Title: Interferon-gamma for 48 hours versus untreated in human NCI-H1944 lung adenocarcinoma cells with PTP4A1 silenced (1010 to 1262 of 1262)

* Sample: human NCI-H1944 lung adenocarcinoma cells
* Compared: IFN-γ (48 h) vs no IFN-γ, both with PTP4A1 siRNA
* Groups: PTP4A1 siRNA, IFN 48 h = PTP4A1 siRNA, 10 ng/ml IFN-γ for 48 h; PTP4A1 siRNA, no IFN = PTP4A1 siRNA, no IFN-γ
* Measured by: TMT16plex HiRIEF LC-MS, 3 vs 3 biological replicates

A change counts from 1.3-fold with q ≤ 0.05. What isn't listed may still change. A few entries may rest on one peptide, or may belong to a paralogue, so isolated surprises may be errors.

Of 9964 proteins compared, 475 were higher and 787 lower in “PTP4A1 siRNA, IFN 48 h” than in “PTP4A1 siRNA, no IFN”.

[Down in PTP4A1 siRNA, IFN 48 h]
* ANKRD52 | 1.4-fold, q=0.0001
* DNMBP | 1.4-fold, q=6e-05
* CENPQ | 1.4-fold, q=0.0001
* NPDC1 | 1.4-fold, q=0.0004
* PALLD | 1.4-fold, q=7e-05
* ANKS4B | 1.4-fold, q=0.002
* SKA2 | 1.4-fold, q=7e-05
* CCDC61 | 1.4-fold, q=0.0002
* PLEKHG3 | 1.4-fold, q=7e-05
* SNX33 | 1.4-fold, q=9e-05
* KIZ | 1.4-fold, q=7e-05
* DESI2 | 1.4-fold, q=0.0005
* CDKN1A | 1.4-fold, q=0.0004
* MTERF3 | 1.4-fold, q=8e-05
* BAIAP2 | 1.4-fold, q=7e-05
* KIAA0513 | 1.4-fold, q=0.0004
* GALNT13 | 1.4-fold, q=0.007
* UBASH3A | 1.4-fold, q=0.002
* DUSP22 | 1.4-fold, q=6e-05
* ZNF706 | 1.4-fold, q=0.002
* DCAF15 | 1.4-fold, q=5e-05
* ODF2 | 1.4-fold, q=0.0003
* TRUB2 | 1.4-fold, q=6e-05
* SPATS2 | 1.4-fold, q=7e-05
* PEDS1 | 1.4-fold, q=0.0004
* DSC2 | 1.4-fold, q=7e-05
* TOP1MT | 1.4-fold, q=0.0005
* ASPM | 1.4-fold, q=0.0007
* ARC | 1.4-fold, q=0.03
* WDR91 | 1.4-fold, q=0.0002
* SSX1 | 1.4-fold, q=0.0005
* MAP7D2 | 1.4-fold, q=0.0002
* JPT1 | 1.4-fold, q=8e-05
* NID2 | 1.4-fold, q=0.0004
* NDE1 | 1.4-fold, q=6e-05
* MED26 | 1.4-fold, q=0.003
* TPM2 | 1.4-fold, q=7e-05
* ATXN7L3B | 1.4-fold, q=6e-05
* NUAK1 | 1.4-fold, q=0.002
* UNKL | 1.4-fold, q=0.0002
* ESRRA | 1.4-fold, q=0.0001
* ZNHIT3 | 1.4-fold, q=0.005
* HMGCR | 1.4-fold, q=0.0001
* GEN1 | 1.4-fold, q=0.0002
* TTC3 | 1.4-fold, q=0.0003
* GRSF1 | 1.4-fold, q=7e-05
* KCTD5 | 1.4-fold, q=8e-05
* SMARCA1 | 1.4-fold, q=9e-05
* AEBP2 | 1.4-fold, q=0.0001
* ZNF823 | 1.4-fold, q=0.001
* SPTBN2 | 1.4-fold, q=7e-05
* GRB14 | 1.4-fold, q=8e-05
* LRRC28 | 1.4-fold, q=0.0008
* TMSB4X | 1.4-fold, q=0.008
* PMM1 | 1.4-fold, q=9e-05
* HJURP | 1.4-fold, q=6e-05
* BAG3 | 1.4-fold, q=8e-05
* PHLDB1 | 1.4-fold, q=8e-05
* FAM111A | 1.4-fold, q=8e-05
* SDC4 | 1.4-fold, q=0.0003
* MTSS1 | 1.4-fold, q=0.0007
* RACGAP1 | 1.4-fold, q=8e-05
* MAP7 | 1.4-fold, q=0.0003
* BFAR | 1.4-fold, q=0.001
* RIMKLB | 1.4-fold, q=8e-05
* FAM168A | 1.4-fold, q=0.0001
* CEP250 | 1.4-fold, q=9e-05
* LRRC75A | 1.4-fold, q=0.0004
* PARVB | 1.4-fold, q=0.0002
* SHKBP1 | 1.4-fold, q=0.0002
* KCTD2 | 1.4-fold, q=0.003
* STOX2 | 1.4-fold, q=0.003
* PKP3 | 1.4-fold, q=9e-05
* CPLX1 | 1.4-fold, q=0.0001
* FOXM1 | 1.4-fold, q=0.001
* ADM2 | 1.4-fold, q=0.02
* CYP26B1 | 1.4-fold, q=0.0005
* ZNF503 | 1.4-fold, q=0.0006
* TEDC1 | 1.4-fold, q=0.0007
* ADAM12 | 1.4-fold, q=0.001
* DHFR | 1.4-fold, q=8e-05
* LAMC2 | 1.4-fold, q=0.0001
* SATB2 | 1.4-fold, q=0.0005
* CORO2B | 1.4-fold, q=0.0006
* TTC33 | 1.4-fold, q=0.0001
* TPD52L1 | 1.4-fold, q=0.0001
* CASKIN2 | 1.4-fold, q=0.0002
* BICD2 | 1.4-fold, q=9e-05
* SLC46A3 | 1.4-fold, q=0.002
* DDX11 | 1.4-fold, q=0.0001
* SDF4 | 1.4-fold, q=0.0001
* OGG1 | 1.4-fold, q=0.005
* ZFP36L1 | 1.4-fold, q=0.002
* PLEKHJ1 | 1.4-fold, q=0.0004
* P4HA2 | 1.4-fold, q=0.0001
* SMAD3 | 1.4-fold, q=0.0001
* MYO1E | 1.4-fold, q=0.0001
* TMEM218 | 1.4-fold, q=0.0003
* COL6A1 | 1.4-fold, q=0.002
* NOG | 1.4-fold, q=0.0004
* TMEM132A | 1.4-fold, q=0.0004
* ALS2CL | 1.4-fold, q=0.0006
* CAMKK1 | 1.4-fold, q=0.0003
* PROSER3 | 1.4-fold, q=0.0002
* DPEP1 | 1.4-fold, q=0.0001
* ASB3 | 1.3-fold, q=0.001
* SAMD4A | 1.3-fold, q=0.0001
* ELK3 | 1.3-fold, q=0.001
* NSD3 | 1.3-fold, q=9e-05
* MYCBPAP | 1.3-fold, q=0.001
* OTUB2 | 1.3-fold, q=0.0002
* JRK | 1.3-fold, q=0.004
* SMAP1 | 1.3-fold, q=0.0002
* MPG | 1.3-fold, q=0.0002
* PKIB | 1.3-fold, q=0.002
* CCN1 | 1.3-fold, q=0.001
* GPRIN1 | 1.3-fold, q=0.0001
* WDR62 | 1.3-fold, q=8e-05
* GAS2L1 | 1.3-fold, q=0.0002
* CEBPZOS | 1.3-fold, q=0.003
* ZFAND2B | 1.3-fold, q=0.0008
* ORMDL3 | 1.3-fold, q=0.04
* NDRG2 | 1.3-fold, q=0.0003
* FAM83B | 1.3-fold, q=0.0001
* SPSB2 | 1.3-fold, q=0.0003
* ADGRG6 | 1.3-fold, q=0.009
* RBM3 | 1.3-fold, q=0.0001
* DAPK3 | 1.3-fold, q=0.0001
* DCBLD2 | 1.3-fold, q=0.0008
* SHROOM1 | 1.3-fold, q=0.0001
* CCDC88A | 1.3-fold, q=0.0001
* LUZP1 | 1.3-fold, q=0.0001
* PLAUR | 1.3-fold, q=0.0008
* CTNNBIP1 | 1.3-fold, q=0.0003
* MMADHC | 1.3-fold, q=0.003
* HPSE | 1.3-fold, q=0.005
* CCDC102A | 1.3-fold, q=0.0001
* ZHX1 | 1.3-fold, q=0.0002
* SRRD | 1.3-fold, q=0.001
* SMURF2 | 1.3-fold, q=0.004
* RASAL2 | 1.3-fold, q=0.0001
* CCHCR1 | 1.3-fold, q=0.0002
* CD109 | 1.3-fold, q=0.0001
* QSER1 | 1.3-fold, q=0.0001
* UBE2A | 1.3-fold, q=0.0002
* GRAMD1A | 1.3-fold, q=0.0001
* GATAD2A | 1.3-fold, q=0.0001
* FADS1 | 1.3-fold, q=0.0002
* CYS1 | 1.3-fold, q=0.006
* KDM4B | 1.3-fold, q=0.003
* FBXO9 | 1.3-fold, q=0.0004
* AUNIP | 1.3-fold, q=0.006
* HERC3 | 1.3-fold, q=0.0008
* SOGA1 | 1.3-fold, q=0.0001
* PPP1R13B | 1.3-fold, q=0.0004
* MTMR11 | 1.3-fold, q=0.0002
* TONSL | 1.3-fold, q=0.0001
* WWP1 | 1.3-fold, q=0.0001
* BCO2 | 1.3-fold, q=0.003
* SRPK1 | 1.3-fold, q=0.0001
* SH2B1 | 1.3-fold, q=0.0007
* REX1BD | 1.3-fold, q=0.0002
* UBTD1 | 1.3-fold, q=0.0004
* CXCL5 | 1.3-fold, q=0.0001
* CENPX | 1.3-fold, q=0.0007
* FBLN1 | 1.3-fold, q=0.008
* BRAT1 | 1.3-fold, q=0.0001
* MAGI3 | 1.3-fold, q=0.0002
* LARP4 | 1.3-fold, q=0.0003
* MOB4 | 1.3-fold, q=0.0009
* NTHL1 | 1.3-fold, q=0.0001
* GGCX | 1.3-fold, q=0.0005
* PROSER1 | 1.3-fold, q=0.0009
* MKLN1 | 1.3-fold, q=0.0001
* SASS6 | 1.3-fold, q=0.0004
* MISP3 | 1.3-fold, q=0.0008
* ANKRD46 | 1.3-fold, q=0.004
* EFCAB6 | 1.3-fold, q=0.005
* PPP2R1B | 1.3-fold, q=0.0001
* OR4K3 | 1.3-fold, q=0.0003
* TRPC1 | 1.3-fold, q=0.007
* QSOX1 | 1.3-fold, q=0.001
* SLC29A2 | 1.3-fold, q=0.0002
* RNF220 | 1.3-fold, q=0.0001
* ANTXR1 | 1.3-fold, q=0.007
* BIRC3 | 1.3-fold, q=0.002
* NAT9 | 1.3-fold, q=0.005
* TCF25 | 1.3-fold, q=0.0001
* ERCC6L | 1.3-fold, q=0.0001
* TTC31 | 1.3-fold, q=0.009
* SNUPN | 1.3-fold, q=0.0001
* AHNAK | 1.3-fold, q=0.0002
* ABCC11 | 1.3-fold, q=0.01
* AGFG2 | 1.3-fold, q=0.0002
* CASP8AP2 | 1.3-fold, q=0.0002
* MTMR10 | 1.3-fold, q=0.0002
* PIAS4 | 1.3-fold, q=0.0001
* TOR4A | 1.3-fold, q=0.0001
* ROCK2 | 1.3-fold, q=0.0002
* DEPDC7 | 1.3-fold, q=0.0002
* HIRIP3 | 1.3-fold, q=0.0003
* ZNF385A | 1.3-fold, q=0.0001
* SNX17 | 1.3-fold, q=0.001
* CDC25C | 1.3-fold, q=0.002
* TRMT2B | 1.3-fold, q=0.0004
* METTL5 | 1.3-fold, q=0.0001
* AK6 | 1.3-fold, q=0.0002
* TTC38 | 1.3-fold, q=0.0002
* PROS1 | 1.3-fold, q=0.002
* PDE1A | 1.3-fold, q=0.0009
* COMMD9 | 1.3-fold, q=0.0002
* AIF1L | 1.3-fold, q=0.0006
* SPINDOC | 1.3-fold, q=0.0002
* ZNF185 | 1.3-fold, q=0.0002
* SPINT2 | 1.3-fold, q=0.003
* WDCP | 1.3-fold, q=0.0004
* DDR1 | 1.3-fold, q=0.0001
* AGT | 1.3-fold, q=0.0002
* PRELID1 | 1.3-fold, q=0.0002
* FGD6 | 1.3-fold, q=0.0001
* HAUS4 | 1.3-fold, q=0.0002
* PPP1R13L | 1.3-fold, q=0.0002
* ERAL1 | 1.3-fold, q=0.0006
* FRMD6 | 1.3-fold, q=0.0001
* MYO1A | 1.3-fold, q=0.0006
* CORO2A | 1.3-fold, q=0.0002
* FZD5 | 1.3-fold, q=0.0002
* PLAAT3 | 1.3-fold, q=0.01
* DOT1L | 1.3-fold, q=0.0002
* RASSF7 | 1.3-fold, q=0.0004
* RBL1 | 1.3-fold, q=0.0002
* NECTIN1 | 1.3-fold, q=0.001
* CDCA7L | 1.3-fold, q=0.003
* AHCYL1 | 1.3-fold, q=0.0001
* KIF15 | 1.3-fold, q=0.0002
* ZNF124 | 1.3-fold, q=0.0002
* ST6GAL1 | 1.3-fold, q=0.001
* LRRC31 | 1.3-fold, q=0.009
* CMIP | 1.3-fold, q=0.0004
* PBX1 | 1.3-fold, q=0.006
* TSEN34 | 1.3-fold, q=0.0002
* FEM1A | 1.3-fold, q=0.0002
* AAR2 | 1.3-fold, q=0.0002
* RRP36 | 1.3-fold, q=0.0002
* HAUS1 | 1.3-fold, q=0.0002
* RPL22L1 | 1.3-fold, q=0.006
* TFB2M | 1.3-fold, q=0.0002
* COP1 | 1.3-fold, q=0.0002
* IGFBP6 | 1.3-fold, q=0.05
* FOXA1 | 1.3-fold, q=0.0006
* OXA1L | 1.3-fold, q=0.0002
* ARF1 | 1.3-fold, q=0.003
* SNCG | 1.3-fold, q=0.0007